## TG 18:2_18:2_26:2

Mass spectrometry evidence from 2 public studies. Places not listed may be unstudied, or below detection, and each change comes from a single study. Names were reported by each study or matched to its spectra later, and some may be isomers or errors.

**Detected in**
MIA PaCa-2 cells (Homo sapiens) — 1 study
PANC-1 cells (Homo sapiens) — 1 study
brown adipose tissue (Mus musculus) — 1 study